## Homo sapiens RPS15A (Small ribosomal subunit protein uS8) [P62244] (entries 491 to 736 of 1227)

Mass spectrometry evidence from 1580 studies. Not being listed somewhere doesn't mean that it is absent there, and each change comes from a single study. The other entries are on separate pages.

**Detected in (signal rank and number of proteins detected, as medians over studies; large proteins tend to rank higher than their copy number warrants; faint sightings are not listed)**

IMR-32 cells | no. 430 of 3200 (1 study)
induced hepatocytes | no. 580 of 5900 (1 study)
epidermis | no. 330 of 1900 (5 studies, 200 to 550)
memory T cells | no. 560 of 5500 (1 study)
OKF6/TERT1 cells | no. 490 of 4100 (1 study)
choroid plexus organoids | no. 610 of 6300 (1 study)
MDA-MB-468 cells | no. 580 of 5600 (5 studies, 230 to 2000)
differentiated SH-SY5Y cells | no. 280 of 1300 (1 study)
placental villi (Homo sapiens with Zika virus) | no. 440 of 3200 (1 study)
semen | no. 330 of 1800 (1 study)
peripheral blood mononuclear cells | no. 590 of 5900 (5 studies, 370 to 1500)
gingival epithelial cells | no. 260 of 1100 (1 study)
nasal epithelium ALI culture | no. 510 of 4300 (1 study)
HCC38 cells | no. 240 of 960 (1 study)
nasal epithelium ALI culture (Homo sapiens with Severe acute respiratory syndrome coronavirus 2) | no. 510 of 4300 (1 study)
A549 cells (Homo sapiens with Severe acute respiratory syndrome coronavirus 2) | no. 500 of 4100 (4 studies, 200 to 760)
OSU-CLL cells | no. 230 of 840 (1 study)
pancreatic ductal adenocarcinoma cells | no. 300 of 1400 (1 study)
RMG-1 cells | no. 400 of 2500 (1 study)
LOUCY cells | no. 470 of 3600 (1 study)
glioblastoma stem cells | no. 430 of 2900 (2 studies, 260 to 600)
macrophages | no. 480 of 3600 (2 studies, 430 to 520)
luminal progenitor cells | no. 610 of 5800 (1 study)
NCI-H1568 cells | no. 680 of 7200 (1 study)
pancreatic stroma | no. 360 of 2000 (1 study)
HFFF2 cells (Homo sapiens with Human betaherpesvirus 5) | no. 660 of 6800 (1 study)
granulosa cells | no. 510 of 4000 (4 studies, 220 to 2300)
myoblasts | no. 420 of 2700 (2 studies, 360 to 470)
dental pulp stem cells | no. 530 of 4400 (1 study)
HLE-B3 cells | no. 550 of 4600 (1 study)
Caco-2 cells (Homo sapiens with Severe acute respiratory syndrome coronavirus 2) | no. 580 of 5100 (4 studies, 230 to 800)
skin | no. 400 of 2400 (14 studies, middle half 250 to 640)
bile duct | no. 430 of 2800 (2 studies, 400 to 450)
SK-MEL-239 cells | no. 560 of 4700 (1 study)
Panc 10.05 cells | no. 600 of 5500 (1 study)
BT-549 cells | no. 620 of 5900 (4 studies, 210 to 900)
bone marrow | no. 500 of 3800 (2 studies, 110 to 900)
KARPAS-45 cells | no. 470 of 3400 (1 study)
N/TERT-1 keratinocytes | no. 680 of 6900 (1 study)
MOLT-4 cells | no. 610 of 5600 (2 studies)
pancreatic neuroendocrine neoplasm | no. 680 of 7000 (1 study)
RERF-LC-KJ cells | no. 470 of 3300 (1 study)
tumor-associated macrophages | no. 560 of 4700 (2 studies, 370 to 750)
pancreatic stellate cells | no. 420 of 2600 (2 studies, 290 to 560)
H226 cells | no. 460 of 3100 (1 study)
Caki-1 cells | no. 390 of 2200 (3 studies, 260 to 510)
distal colon | no. 330 of 1600 (1 study)
exocrine pancreas parenchyma | no. 410 of 2500 (1 study)
KBM-7 cells | no. 730 of 7500 (1 study)
melanoma tumor | no. 440 of 2700 (1 study)
tumor | no. 660 of 6200 (1 study)
frontal lobe | no. 460 of 3000 (1 study)
honeycomb cyst airway | no. 500 of 3500 (1 study)
induced regulatory T cells | no. 500 of 3500 (1 study)
C-28/I2 cells | no. 520 of 3800 (1 study)
podocytes | no. 440 of 2700 (2 studies, 400 to 480)
MKN cells | no. 400 of 2200 (1 study)
neuroblastoma cells | no. 410 of 2300 (2 studies)
bone marrow leukemic blasts | no. 400 of 2200 (1 study)
Caki-2 cells | no. 390 of 2100 (2 studies, 310 to 470)
GAMG cells | no. 710 of 7000 (2 studies, 290 to 1100)
MDA-MB-231-LM2 cells | no. 640 of 5600 (1 study)
Hs 766T cells | no. 420 of 2400 (2 studies, 330 to 510)
tonsil | no. 520 of 3600 (2 studies, 330 to 700)
pancreatic islets | no. 590 of 4700 (3 studies, 110 to 1000)
HCCLM3 cells | no. 660 of 5800 (1 study)
ALL-SIL cells | no. 500 of 3300 (1 study)
proximal colon | no. 340 of 1600 (1 study)
bone marrow-derived mesenchymal stromal cells | no. 220 of 650 (1 study)
MRC-5 cells (Homo sapiens with Simian adenovirus Y25 with Severe acute respiratory syndrome coronavirus 2) | no. 670 of 5900 (1 study)
COR-L24 cells | no. 800 of 8500 (1 study)
CFPAC-1 cells | no. 400 of 2200 (2 studies, 300 to 510)
monocyte-derived dendritic cells | no. 400 of 2100 (1 study)
entorhinal cortex | no. 600 of 4800 (1 study)
pericytes (Homo sapiens with Human immunodeficiency virus 1 with Severe acute respiratory syndrome coronavirus 2) | no. 700 of 6500 (1 study)
SK-BR-3 cells | no. 650 of 5600 (3 studies, 200 to 700)
fibroblastic foci | no. 390 of 2000 (2 studies, 150 to 640)
Huh7 cells (Homo sapiens with Severe acute respiratory syndrome coronavirus 2) | no. 670 of 5900 (2 studies, 510 to 830)
WI-38 cells | no. 440 of 2500 (1 study)
MDA-MB-436 cells | no. 360 of 1600 (1 study)
NUGC-4 cells | no. 430 of 2300 (1 study)
SiHa cells | no. 340 of 1400 (1 study)
KM12L4a cells | no. 670 of 5600 (1 study)
osteoblasts | no. 750 of 7100 (1 study)
embryoid bodies | no. 760 of 7200 (1 study)
meninges | no. 470 of 2800 (2 studies, 350 to 590)
iPS cells | no. 520 of 3400 (5 studies, 210 to 860)
mammary xenograft tumor (Homo sapiens with Mus musculus) | no. 820 of 8100 (1 study)
SK-N-SH cells | no. 520 of 3300 (1 study)
air-liquid interface bronchial epithelial cultures (Homo sapiens with Rhinovirus C) | no. 400 of 1900 (1 study)
liver | no. 630 of 4700 (20 studies, middle half 360 to 1000)
Tig120 fibroblasts | no. 540 of 3500 (1 study)
giant cell tumor of bone cells | no. 770 of 7000 (1 study)
T2 cells | no. 630 of 4700 (1 study)
BPH1 cells | no. 370 of 1600 (1 study)
adrenal gland | no. 740 of 6300 (3 studies, 260 to 860)
iPSC-derived neuronal cells | no. 810 of 7600 (1 study)
SK-N-SH cells (Homo sapiens with West Nile virus) | no. 520 of 3200 (1 study)
HGEK-16 gingival keratinocytes (Homo sapiens with Aggregatibacter aphrophilus with Aggregatibacter actinomycetemcomitans) | no. 540 of 3300 (1 study)
hTERT-BJ-5ta fibroblasts | no. 450 of 2300 (1 study)
HPAC cells | no. 460 of 2400 (3 studies, 320 to 1200)
glomeruli | no. 370 of 1600 (3 studies, 250 to 630)
cortical neurons | no. 430 of 2200 (1 study)
amniotic fluid cells | no. 440 of 2200 (2 studies, 170 to 710)
HepAD38 cells | no. 620 of 4400 (1 study)
MRC-5 cells | no. 560 of 3500 (3 studies, 450 to 800)
placental villi | no. 540 of 3200 (1 study)
PeTa cells | no. 570 of 3700 (1 study)
glioblastoma | no. 570 of 3600 (7 studies, 200 to 940)
jejunal enterocytes | no. 750 of 6200 (1 study)
pancreatic tumor | no. 680 of 5100 (4 studies, 490 to 1000)
HFE cells | no. 390 of 1700 (1 study)
myocardium | no. 510 of 2800 (1 study)
SNU-C5 cells (Homo sapiens with Escherichia coli) | no. 920 of 9100 (1 study)
sperm | no. 620 of 4000 (7 studies, 230 to 930)
fibroblasts (Homo sapiens with human cytomegalovirus) | no. 790 of 6600 (1 study)
lung | no. 560 of 3400 (9 studies, middle half 340 to 770)
colorectal tumor | no. 620 of 4000 (5 studies, 300 to 820)
endometrial organoids | no. 320 of 1100 (1 study)
oral squamous cell carcinoma tissue | no. 410 of 1700 (1 study)
carotid atherosclerotic plaque | no. 540 of 3000 (2 studies, 380 to 700)
dentate gyrus | no. 690 of 4900 (1 study)
MCF7 and T47D cells | no. 860 of 7400 (1 study)
GP2d cells | no. 780 of 6200 (1 study)
subcutaneous adipose tissue | no. 630 of 3900 (3 studies, 530 to 1100)
LNCaP-abl cells | no. 430 of 1900 (1 study)
NCI-H292 cells | no. 450 of 2000 (1 study)
A-498 cells | no. 730 of 5300 (2 studies, 300 to 1200)
iPSC-derived neural cells | no. 920 of 8300 (1 study)
MNT-1 cells | no. 760 of 5800 (2 studies, 150 to 1400)
LUHMES cells | no. 690 of 4700 (2 studies, 87 to 1300)
pericytes (Homo sapiens with Severe acute respiratory syndrome coronavirus 2) | no. 810 of 6500 (1 study)
monocytes | no. 540 of 2900 (4 studies, 310 to 1600)
Flp-In T-REx 293 cells | no. 920 of 8300 (1 study)
TIG-3 cells | no. 820 of 6700 (1 study)
hepatocyte spheroids | no. 570 of 3200 (3 studies, 480 to 800)
bronchoalveolar lavage fluid | no. 690 of 4600 (1 study)
NUGC cells | no. 480 of 2200 (1 study)
SK-N-SH cells (Homo sapiens with Japanese encephalitis virus) | no. 580 of 3200 (1 study)
CD3+ T cells | no. 570 of 3100 (1 study)
sonicate fluid | no. 530 of 2700 (1 study)
SiHa cells (Homo sapiens with Human papillomavirus type 16) | no. 640 of 3900 (1 study)
CA1 region of hippocampus | no. 750 of 5300 (1 study)
SNU-C5 cells | no. 920 of 8000 (1 study)
pleura | no. 770 of 5500 (1 study)
lymph node | no. 460 of 2000 (1 study)
2-cell embryo | no. 800 of 6100 (1 study)
upper respiratory tract swabs (Homo sapiens with Severe acute respiratory syndrome coronavirus 2) | no. 360 of 1200 (1 study)
epithelium overlying fibroblastic foci | no. 520 of 2500 (1 study)
regulatory T cells | no. 580 of 3100 (1 study)
neural stem cell spheroids | no. 540 of 2600 (1 study)
HK-2 cells (Homo sapiens with Severe acute respiratory syndrome coronavirus 2) | no. 680 of 4300 (1 study)
cerebellar white matter | no. 310 of 890 (1 study)
HGEK-16 gingival keratinocytes | no. 580 of 3100 (1 study)
epidermal keratinocytes | no. 570 of 2900 (3 studies, 77 to 580)
lateral ganglionic eminence | no. 290 of 770 (1 study)
thymus | no. 580 of 3100 (1 study)
temporal cortex | no. 740 of 4800 (2 studies, 700 to 770)
conventional CD4+ T cells | no. 580 of 3000 (1 study)
mature monocyte-derived dendritic cells | no. 660 of 3800 (1 study)
UPMD2 cells | no. 600 of 3200 (1 study)
SW1710 cells | no. 540 of 2500 (1 study)
ovarian clear cell carcinoma cells | no. 840 of 6100 (1 study)
HGEK-16 gingival keratinocytes (Homo sapiens with Aggregatibacter actinomycetemcomitans) | no. 620 of 3300 (1 study)
medial ganglionic eminence | no. 300 of 760 (1 study)
Huh7 cells (Homo sapiens with SARS coronavirus) | no. 860 of 6500 (1 study)
paraganglioma | no. 630 of 3500 (1 study)
circulating osteoprogenitor cells | no. 580 of 2900 (1 study)
trigeminal ganglion | no. 520 of 2300 (1 study)
endothelial cells | no. 570 of 2700 (2 studies, 160 to 970)
urinary bladder | no. 610 of 3100 (2 studies, 490 to 730)
Hep3B2.1-7 cells | no. 890 of 6600 (1 study)
naive B cells | no. 630 of 3300 (2 studies)
lymphoblastoid cells | no. 670 of 3600 (2 studies, 550 to 780)
H292 cells | no. 450 of 1700 (1 study)
mature monocyte-derived dendritic cells (Homo sapiens with human herpesvirus 1) | no. 680 of 3800 (1 study)
monocyte-derived mature dendritic cells | no. 690 of 3900 (1 study)
breast | no. 530 of 2300 (6 studies, 260 to 1000)
dermis | no. 530 of 2300 (3 studies, 460 to 620)
striatum | no. 320 of 840 (1 study)
HGEK-16 gingival keratinocytes (Homo sapiens with Aggregatibacter aphrophilus) | no. 650 of 3300 (1 study)
osteosarcoma cells | no. 960 of 7100 (1 study)
differentiated neural progenitor cells | no. 880 of 5900 (1 study)
ascending colon | no. 540 of 2300 (1 study)
ERα-CALUX cells | no. 790 of 4700 (1 study)
UPMM3 cells | no. 650 of 3200 (1 study)
skin dermal-epidermal junction | no. 350 of 920 (1 study)
chorionic villi | no. 450 of 1500 (1 study)
small airway | no. 590 of 2600 (1 study)
esophagus | no. 610 of 2800 (6 studies, 190 to 840)
iPSC-derived neural stem cells (Homo sapiens with Zika virus) | no. 450 of 1500 (1 study)
JSQ-3 cells | no. 660 of 3300 (1 study)
HFFF2 cells | no. 960 of 6700 (1 study)
bone marrow stromal stem cells | no. 710 of 3700 (1 study)
breast lobules | no. 350 of 900 (1 study)
brainstem | no. 740 of 4000 (1 study)
terminal ileum | no. 460 of 1500 (1 study)
high-grade glioma | no. 700 of 3500 (2 studies, 400 to 990)
umbilical cord blood | no. 560 of 2200 (1 study)
monocyte-derived mature dendritic cells (Homo sapiens with Human alphaherpesvirus 2) | no. 740 of 3900 (1 study)
thyroid | no. 540 of 2000 (2 studies, 490 to 590)
SaOS-2 cells | no. 880 of 5400 (2 studies, 520 to 1200)
mature monocyte-derived dendritic cells (Homo sapiens with human herpesvirus 2) | no. 750 of 3800 (1 study)
hepatocytes | no. 720 of 3500 (7 studies, 580 to 1300)
HFFF-TERT fibroblasts (Homo sapiens with Human betaherpesvirus 5) | no. 1000 of 7000 (2 studies, 940 to 1100)
spleen | no. 690 of 3200 (1 study)
proximal tubular epithelial cells | no. 970 of 6400 (1 study)
ileal surface epithelium | no. 400 of 1100 (1 study)
1411H cells | no. 560 of 2100 (1 study)
substantia nigra | no. 850 of 4800 (3 studies, 780 to 1400)
MSTO-211H spheroids | no. 240 of 360 (1 study)
SK-N-SH cells (Homo sapiens with Severe acute respiratory syndrome coronavirus 2) | no. 840 of 4600 (1 study)
epithelial cells | no. 660 of 2900 (1 study)
temporal artery | no. 810 of 4200 (1 study)
EBC-1 cells | no. 880 of 5000 (2 studies, 500 to 1300)
skeletal muscle organoids | no. 380 of 920 (1 study)
BeWo b30 cells | no. 800 of 4000 (1 study)
kidney | no. 700 of 3100 (8 studies, middle half 430 to 990)
HFFF-TERT fibroblasts (Homo sapiens with Vaccinia virus) | no. 1000 of 6900 (2 studies, 650 to 1400)
lung microvascular endothelial cells | no. 850 of 4600 (1 study)
A549-hACE2 cells | no. 1000 of 6700 (1 study)
AC16 cells (Homo sapiens with Severe acute respiratory syndrome coronavirus 2) | no. 840 of 4400 (1 study)
reticulocytes | no. 430 of 1200 (1 study)
acute myeloid leukemia cells | no. 830 of 4300 (1 study)
monocyte-derived macrophages | no. 790 of 3900 (10 studies, middle half 500 to 1300)
tumor interstitial fluid | no. 600 of 2200 (1 study)
HFFF-TERT fibroblasts | no. 1100 of 6900 (2 studies, 680 to 1400)
intestinal epithelial cell monolayers | no. 940 of 5500 (1 study)
92-1 cells | no. 700 of 2900 (1 study)
olfactory bulb | no. 740 of 3300 (1 study)
SNU-423 cells | no. 1000 of 6600 (1 study)
SCC61 cells | no. 750 of 3300 (1 study)
cerebellar cortex | no. 370 of 790 (1 study)
craniopharyngioma | no. 790 of 3600 (1 study)
spinal cord | no. 380 of 820 (1 study)
tubulointerstitium | no. 480 of 1300 (1 study)
iPSC-derived cortical neurons | no. 980 of 5500 (2 studies, 210 to 1800)
A549-hACE2 cells (Homo sapiens with Severe acute respiratory syndrome coronavirus 2) | no. 1100 of 6700 (1 study)
ileum | no. 800 of 3500 (1 study)
cortical organoids | no. 930 of 4800 (5 studies, 490 to 2500)
SQ20B cells | no. 760 of 3200 (1 study)
skeletal muscle myotubes | no. 790 of 3400 (2 studies, 390 to 1200)
SNU-475 cells | no. 430 of 1000 (1 study)
interventricular septum | no. 1000 of 5400 (1 study)
glomerulus | no. 580 of 1800 (5 studies, 300 to 740)
uterosacral ligament | no. 400 of 870 (1 study)